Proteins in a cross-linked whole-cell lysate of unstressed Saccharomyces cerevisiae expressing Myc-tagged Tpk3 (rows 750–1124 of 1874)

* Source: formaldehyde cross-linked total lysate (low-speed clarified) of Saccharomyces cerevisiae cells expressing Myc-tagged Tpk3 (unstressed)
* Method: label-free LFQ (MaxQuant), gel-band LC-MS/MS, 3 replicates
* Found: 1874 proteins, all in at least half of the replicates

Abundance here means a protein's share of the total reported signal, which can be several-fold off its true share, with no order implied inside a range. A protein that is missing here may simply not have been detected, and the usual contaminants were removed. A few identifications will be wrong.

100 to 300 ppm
* AAH1
* AAP1
* ABP140
* AIM6
* AIM9
* ALG9
* APT1
* ARC19
* ARC40
* ARI1
* ASP1
* ATP4
* BEM1
* BRE1
* BRO1
* BRX1
* CDC11
* CDC37
* CDC42
* CDC73
* CHS5
* CIR2
* CKA2
* CTR9
* CYM1
* DBP10
* DDR48
* DIM1
* DLD2
* DUT1
* EGD1
* EMI2
* EMP70
* ENP1
* ERG12
* ERV14
* ERV25
* ESS1
* ETR1
* FOL2
* GAD1
* GCD6
* GCV1
* GCV2
* GDA1
* GSY2
* GVP36
* HEK2
* HEM1
* HEM15
* HIS5
* HNT1
* HPT1
* HSP10
* IKI3
* INP53
* KAP104
* LAP2
* LAP3
* LCB1
* LHP1
* LSG1
* LYS1
* LYS9
* MAP2
* MCA1
* MCM6
* MGM101
* MIC60
* MMF1
* MNN5
* MNN9
* MRD1
* MRT4
* MSC7
* NAM9
* NDI1
* NFS1
* NIF3
* NOB1
* NOC2
* NOP13
* NOP15
* NSA1
* NTH1
* NUP82
* OAC1
* ODC2
* PAN1
* PAN5
* PDC5
* PGM1
* PIC2
* PIM1
* PNO1
* POM152
* PRE1
* PRE2
* PRE8
* PSE1
* PUF4
* PUS1
* PUS7
* PYC1
* PYP1
* RAD23
* RDI1
* RET3
* RFC4
* RKI1
* RKR1
* RLP24
* RLP7
* RPA49
* RPB8
* RPL36A
* RPL9B
* RPP2A
* RRP12
* RRP9
* RSN1
* SBA1
* SDH2
* SFB3
* SOD2
* SOL3
* SRM1
* SSF1
* SSO1
* STT4
* SVL3
* SXM1
* SYP1
* TCB2
* TFA2
* TIM44
* TPK3
* TVP18
* TY2B-C/TY2B-LR1
* UBP1
* URA1
* URA4
* UTP22
* VTC1
* WBP1
* YBT1
* YET3
* YGR266W
* YIP3
* YKR018C
* YLR419W
* YMR027W
* YNK1
* YOR1
* ZPR1

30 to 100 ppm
* ADE17
* AFG3
* AIM45
* ALG8
* ALT1
* AMD1
* APL6
* ARD1
* ARE2
* ARF2
* ARL1
* ARP9
* ASG1
* ATP17
* BCH1
* BDH2
* BEM2
* BI4/COB/BI2/…
* BMS1
* BNA1
* BNA6
* CAP2
* CAR1
* CCR4
* CDC28
* CEG1
* CEX1
* CKB1
* CPR3
* CRP1
* CSR1
* CWH41
* CYC8
* DBF2
* DBP7
* DBP8
* DBP9
* DID2
* DLD1
* DNF2
* DNM1
* DOA1
* DPH5
* DRE2
* DRS1
* ECM14
* ECM29
* EDC3
* ELP2
* ELP3
* EMC1
* ENA5/ENA2/ENA1
* ENP2
* ENT2
* ENT3
* ERG26
* ERG3
* ERG4
* ERG8
* ESF1
* ETT1
* FRA1
* FUS3
* GCD10
* GCD7
* GCN3
* GCY1
* GIS2
* GLO1
* GRE2
* GRX3
* GSH2
* HGH1
* HOC1
* HRP1
* ICP55
* IST2
* KCS1
* KRE33
* KRE6
* LAA1
* LEU9
* LHS1
* LSB3/YSC84
* LSM12
* LYS20
* MAK11
* MAK5
* MCM4
* MDM38
* MEX67
* MNN11
* MNN2
* MRI1
* MRN1
* MRP1
* MRP51
* MRP7
* MRPL23
* MSC6
* MSS51
* NAB2
* NAB3
* NCE102
* NMA1
* NOP6
* NOP9
* NSA2
* NTE1
* NUP133
* NUP170
* NUP192
* OSH7
* OST1
* PAM16
* PAT1
* PCM1
* PDR16
* PHO13
* PHO85
* PHO86
* PIS1
* PNP1
* POL1
* POL5
* PPH22
* PRC1
* PRD1
* PRE10
* PRE3
* PRE7
* PRO1
* PTC3
* PTM1
* PUP2
* PWP2
* RAP1
* RBG2
* RFC5
* RIB3
* RIM1
* RIO2
* RIX1
* RIX7
* RPA43
* RPN8
* RPO41
* RQC2
* RRP4
* RTG2
* RTS1
* SAM3
* SAM4
* SCH9
* SCS7
* SDA1
* SDS23
* SDS24
* SEC12
* SEC28
* SEC3
* SEC5
* SEH1
* SER33
* SGT2
* SHR3
* SIN3
* SKI2
* SLA1
* SLC1
* SLH1
* SMY2
* SPE1
* SRP21
* SRP54
* SSE2
* STE23
* STT3
* SWP1
* SYO1
* TAF5
* TIF11
* TIF4632
* TIM50
* TKL2
* TMA22
* TMA46
* TOM20
* TPS3
* TRL1
* TRM3
* TRM82
* TRP4
* TUB3
* TY1B-JR2
* TY1B-MR1
* TYW1
* UBC4
* UBP15
* UBP3
* UBP6
* UTP13
* UTP15
* UTP4
* VAR1
* VCX1
* VPS21
* YET1
* YFR006W
* YIP4
* YJU3
* YLH47
* YLR225C
* YME2
* YOL057W
* YOL098C
* YPK1
* YPR148C
* YPT7
* YSA1